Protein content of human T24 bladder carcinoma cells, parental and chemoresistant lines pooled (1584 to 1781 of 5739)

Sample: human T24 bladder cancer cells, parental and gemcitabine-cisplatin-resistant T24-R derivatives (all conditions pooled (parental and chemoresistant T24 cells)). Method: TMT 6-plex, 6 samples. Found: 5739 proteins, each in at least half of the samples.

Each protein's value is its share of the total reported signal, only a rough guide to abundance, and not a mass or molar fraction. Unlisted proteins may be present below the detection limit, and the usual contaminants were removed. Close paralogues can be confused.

MTMR1 (Phosphatidylinositol-3,5-bisphosphate 3-phosphatase): 0.018%; WDR77 (Testis tissue sperm-binding protein Li 44a): 0.018%; LAMP1 (Lysosomal-associated membrane protein 1, isoform CRA_a): 0.018%; ANKHD1 (Ankyrin repeat and KH domain-containing protein 1): 0.018%; SAMM50 (Sorting and assembly machinery component 50 homolog): 0.018%; SFRS5 (Splicing factor, arginine/serine-rich 5, isoform CRA_a): 0.018%; DDX50 (ATP-dependent RNA helicase DDX50): 0.018%; ALDH1B1 (Aldehyde dehydrogenase X, mitochondrial): 0.018%; A0A384P5L6 (Fumarylacetoacetase): 0.018%; GPD1L (Glycerol-3-phosphate dehydrogenase 1-like protein): 0.018%; A0A140VJG8 (Catechol O-methyltransferase): 0.018%; H2BC20P (Putative histone H2B type 2-C): 0.018%; VCPIP1 (Deubiquitinating protein VCPIP1): 0.018%; RBMX (RNA-binding motif protein, X chromosome): 0.017%; CLPX (ClpX caseinolytic peptidase X homolog (E. coli), isoform CRA_a): 0.017%; SRSF9 (Serine/arginine-rich splicing factor 9): 0.017%; ARHGEF2 (Rho guanine nucleotide exchange factor 2): 0.017%; IGBP1 (Immunoglobulin-binding protein 1): 0.017%; DDX10 (Probable ATP-dependent RNA helicase DDX10): 0.017%; DKFZp686C0249 (Oxysterol-binding protein): 0.017%; POLDIP3 (Polymerase delta-interacting protein 3): 0.017%; CHD1L (Chromodomain helicase DNA binding protein 1-like isoform A): 0.017%; RAB34 (Ras-related protein Rab-34): 0.017%; hEMMPRIN (Basigin): 0.017%; GTF2E2 (Transcription initiation factor IIE subunit beta): 0.017%.
PRMT3 (Protein arginine N-methyltransferase 3): 0.017%; HSPA14 (Heat shock 70 kDa protein 14): 0.017%; SH3GL1 (Endophilin-A2): 0.017%; ELOB (Elongin-B): 0.017%; KDSR (3-ketodihydrosphingosine reductase): 0.017%; RAB13 (RAB13 protein): 0.017%; CTSZ (Cathepsin X): 0.017%; GIT2 (ARF GTPase-activating protein GIT2): 0.017%; RRAS2 (Ras-related protein R-Ras2): 0.017%; UPP1 (Uridine phosphorylase 1): 0.017%; B4DHW9 (4'-phosphopantetheine phosphatase): 0.017%; XRN1 (5'-3' exoribonuclease 1): 0.017%; SCRIB (SCRIB overlapping open reading frame protein): 0.017%; ATP1B1 (Sodium/potassium-transporting ATPase subunit beta-1): 0.017%; GNB2 (Guanine nucleotide-binding protein G(I)/G(S)/G(T) subunit beta-2): 0.017%; NNMT (NNMT protein): 0.017%; COA7 (Cytochrome c oxidase assembly factor 7): 0.017%; NAPG (Gamma-soluble NSF attachment protein): 0.017%; IPO8 (Importin-8): 0.017%; DHX38 (Pre-mRNA-splicing factor ATP-dependent RNA helicase PRP16): 0.017%; ANAPC7 (Anaphase promoting complex subunit 7, isoform CRA_b): 0.017%; SEC24A (Protein transport protein Sec24A): 0.017%; B2R761 (Sterol carrier protein 2): 0.017%; B4DK32 (cDNA FLJ61095, highly similar to Ubiquitin conjugation factor E4 A): 0.017%; SUN1 (SUN domain-containing protein 1): 0.017%.
A8K586 (AP-3 complex subunit beta): 0.017%; QSOX2 (Sulfhydryl oxidase 2): 0.017%; DAP3 (Small ribosomal subunit protein mS29): 0.017%; GNA13 (Guanine nucleotide binding protein (G protein), alpha 13, isoform CRA_a): 0.017%; XRCC4 (DNA repair protein XRCC4): 0.017%; MYL12B (Myosin regulatory light chain 12B): 0.017%; TUBB3 (Tubulin beta-3 chain): 0.017%; TCEB1 (Elongin-C): 0.017%; DHX8 (RNA helicase): 0.017%; EDC3 (Enhancer of mRNA-decapping protein 3): 0.017%; Q53FN0 (Serine/arginine-rich splicing factor 2): 0.017%; ATP6V1E1 (ATPase, H+ transporting, lysosomal 31kDa, V1 subunit E isoform 1): 0.017%; PARP14 (Protein mono-ADP-ribosyltransferase PARP14): 0.017%; EIF2B3 (Translation initiation factor eIF2B subunit gamma): 0.017%; SPR (Sepiapterin reductase): 0.017%; MGLL (Monoglyceride lipase): 0.017%; ATAD1 (Outer mitochondrial transmembrane helix translocase): 0.017%; ZNF622 (Cytoplasmic 60S subunit biogenesis factor ZNF622): 0.017%; API5 (Apoptosis inhibitor 5): 0.017%; KDM3B (Lysine-specific demethylase 3B): 0.017%; A8K2R3 (cDNA FLJ75083, highly similar to Homo sapiens amine oxidase (flavin containing) domain 2 (AOF2),mRNA): 0.017%; MAPK3 (Mitogen-activated protein kinase 3): 0.017%; UHRF1 (E3 ubiquitin-protein ligase UHRF1): 0.017%; Q9HC39 (Gem-associated protein 4): 0.017%; MRPS5 (Small ribosomal subunit protein uS5m): 0.017%.
HDGFL2 (Hepatoma-derived growth factor-related protein 2): 0.017%; ECD (Protein ecdysoneless homolog): 0.017%; KYAT3 (Kynurenine--oxoglutarate transaminase 3): 0.017%; NXN (Nucleoredoxin): 0.017%; MT2A (Metallothionein-2): 0.017%; HEL-S-297 (Epididymis secretory protein Li 297): 0.017%; CSTF2 (Cleavage stimulation factor subunit 2): 0.017%; USP39 (Ubiquitin carboxyl-terminal hydrolase 39): 0.017%; CWC22 (Pre-mRNA-splicing factor CWC22 homolog): 0.017%; NEDD4L (E3 ubiquitin-protein ligase): 0.017%; PHIP (PH-interacting protein): 0.017%; PPP1R10 (Serine/threonine-protein phosphatase 1 regulatory subunit 10): 0.017%; ALDH2 (Aldehyde dehydrogenase 2 family (Mitochondrial), isoform CRA_c): 0.017%; LAMC1 (Laminin subunit gamma-1): 0.017%; B4DRL5 (cDNA FLJ60834, highly similar to Engulfment and cell motility protein 2 (CED-12 homolog A)): 0.017%; CRKL (Crk-like protein): 0.017%; RPL38 (Large ribosomal subunit protein eL38): 0.017%; NOP9 (Nucleolar protein 9): 0.017%; GAR1 (H/ACA ribonucleoprotein complex subunit 1): 0.017%; ANAPC1 (Anaphase-promoting complex subunit 1): 0.017%; B4DZQ5 (Serine/threonine-protein kinase PRP4 homolog): 0.017%; Q8TBT6 (Cytochrome c1, heme protein, mitochondrial): 0.017%; EEF1E1 (Eukaryotic translation elongation factor 1 epsilon-1): 0.017%; PMM2 (Phosphomannomutase 2): 0.017%; B4DP27 (cDNA FLJ52153, highly similar to Transmembrane emp24 domain-containing protein 2): 0.017%.
PCYT2 (Ethanolamine-phosphate cytidylyltransferase): 0.017%; SCYL1 (N-terminal kinase-like protein): 0.016%; OGFOD1 (Prolyl 3-hydroxylase OGFOD1): 0.016%; RHEB (Ras homolog enriched in brain): 0.016%; IRGQ (Immunity-related GTPase family Q protein): 0.016%; ACBD3 (Acyl-Coenzyme A binding domain containing 3, isoform CRA_a): 0.016%; NDUFB10 (NADH dehydrogenase [ubiquinone] 1 beta subcomplex subunit 10): 0.016%; RAB18 (Ras-related protein Rab-18): 0.016%; WDR70 (WD repeat-containing protein 70): 0.016%; COG4 (Conserved oligomeric Golgi complex subunit 4): 0.016%; ARPC1A (Actin-related protein 2/3 complex subunit 1A): 0.016%; SUMF2 (Sulfatase modifying factor 2 isoform 2): 0.016%; SEPTIN11 (Septin): 0.016%; CDC23 (Cell division cycle protein 23 homolog): 0.016%; CDK4 (Cyclin-dependent kinase 4): 0.016%; ATP5J (ATP synthase-coupling factor 6, mitochondrial): 0.016%; VRK1 (Serine/threonine-protein kinase VRK1): 0.016%; AASS (Aminoadipate-semialdehyde synthase): 0.016%; LSG1 (Large subunit GTPase 1 homolog): 0.016%; ATP1A1 (Sodium/potassium-transporting ATPase subunit alpha-1): 0.016%; ITGAV (Integrin, alpha V): 0.016%; MTCH2 (Mitochondrial carrier homolog 2): 0.016%; WIPI2 (WD repeat domain phosphoinositide-interacting protein 2): 0.016%; CDK5RAP3 (CDK5 regulatory subunit-associated protein 3): 0.016%; HRSP12 (2-iminobutanoate/2-iminopropanoate deaminase): 0.016%.
DCPS (m7GpppX diphosphatase): 0.016%; SMS (Spermine synthase): 0.016%; SERPINB6 (Serpin B6): 0.016%; VTA1 (Chromosome 6 open reading frame 55, isoform CRA_b): 0.016%; UPF3B (Regulator of nonsense transcripts 3B): 0.016%; ZRANB2 (Zinc finger Ran-binding domain-containing protein 2): 0.016%; CTNNB1 (Catenin beta-1): 0.016%; B4DI15 (cDNA FLJ60550, weakly similar to Exosome complex exonuclease RRP44): 0.016%; EXOSC7 (Exosome component 7, isoform CRA_a): 0.016%; B2RE59 (CCR4-NOT transcription complex subunit 9): 0.016%; MYG1 (MYG1 exonuclease): 0.016%; PPP2R1B (Serine/threonine-protein phosphatase 2A 65 kDa regulatory subunit A beta isoform): 0.016%; MYO9B (Unconventional myosin-IXb): 0.016%; SHINC3 (SHINC3): 0.016%; AKAP9 (A-kinase anchor protein 9): 0.016%; PSME4 (Proteasome activator complex subunit 4): 0.016%; FAF1 (FAS-associated factor 1): 0.016%; NOL8 (Nucleolar protein 8): 0.016%; RNF114 (E3 ubiquitin-protein ligase RNF114): 0.016%; UBXN1 (UBX domain-containing protein 1): 0.016%; A8K7T4 (cDNA FLJ75774, highly similar to Homo sapiens lectin, mannose-binding 2 (LMAN2), mRNA): 0.016%; PTMAP7 (Prothymosin, alpha): 0.016%; NCAPD3 (Condensin-2 complex subunit D3): 0.016%; NLE1 (Notchless protein homolog 1): 0.016%; EED (Polycomb protein EED): 0.016%.
PLCB4 (1-phosphatidylinositol 4,5-bisphosphate phosphodiesterase): 0.016%; GLS (Glutaminase kidney isoform, mitochondrial): 0.016%; MTPN (Myotrophin): 0.016%; PRDX3 (Thioredoxin-dependent peroxide reductase, mitochondrial): 0.016%; FAS (Tumor necrosis factor receptor superfamily member 6): 0.016%; NDUFA4 (Cytochrome c oxidase subunit NDUFA4): 0.016%; LNPK (Endoplasmic reticulum junction formation protein lunapark): 0.016%; A0A140VJZ4 (Ubiquitin carboxyl-terminal hydrolase): 0.016%; ANKLE2 (Ankyrin repeat and LEM domain-containing protein 2): 0.016%; PFDN5 (Prefoldin subunit 5): 0.016%; JUP (Junction plakoglobin): 0.016%; SRPRA (Signal recognition particle receptor subunit alpha): 0.016%; GSK3B (Glycogen synthase kinase-3 beta): 0.016%; GTF3C4 (General transcription factor 3C polypeptide 4): 0.016%; CARM1 (Histone-arginine methyltransferase CARM1): 0.016%; NUDCD3 (NudC domain-containing protein 3): 0.016%; RRP1 (RRP1 protein): 0.016%; ADRM1 (Proteasomal ubiquitin receptor ADRM1): 0.016%; MRPL1 (Large ribosomal subunit protein uL1m): 0.016%; PIP4K2C (Phosphatidylinositol 5-phosphate 4-kinase type-2 gamma): 0.016%; AP2S1 (AP complex subunit sigma): 0.016%; WDR18 (WD repeat-containing protein 18): 0.016%; SEPTIN10 (Septin-10): 0.016%; PCYT1A (Choline-phosphate cytidylyltransferase A): 0.016%; B2RB57 (Ubiquitin-like modifier-activating enzyme ATG7): 0.016%.
GPATCH8 (G patch domain-containing protein 8): 0.016%; OTUD4 (OTU domain-containing protein 4): 0.016%; NCAPG2 (Condensin-2 complex subunit G2): 0.016%; RELCH (RAB11-binding protein RELCH): 0.016%; NAPRT (Nicotinate phosphoribosyltransferase): 0.016%; CPD (Carboxypeptidase D): 0.016%; ELP2 (Elongator complex protein 2): 0.016%; TCIRG1 (V-type proton ATPase subunit a): 0.016%; DKFZp686E1899 (Uncharacterized protein DKFZp686E1899): 0.016%; ATRX (DNA helicase): 0.016%; SEC61A1 (Protein transport protein Sec61 subunit alpha isoform 1): 0.016%; PPM1A (Protein-serine/threonine phosphatase): 0.016%; RPS20 (Small ribosomal subunit protein uS10): 0.016%; HSPA13 (Heat shock 70 kDa protein 13): 0.016%; FAM91A1 (Protein FAM91A1): 0.016%; ARPC4 (Actin-related protein 2/3 complex subunit 4): 0.016%; GET4 (Golgi to ER traffic protein 4 homolog): 0.016%; A0A384MR07 (Non-specific serine/threonine protein kinase): 0.016%; ACTR10 (Actin-related protein 10): 0.016%; KRI1 (Protein KRI1 homolog): 0.016%; A0A384MTS3 (Epididymis secretory sperm binding protein): 0.016%; ZWILCH (Protein zwilch homolog): 0.016%; RBM8A (RNA-binding protein 8A): 0.016%.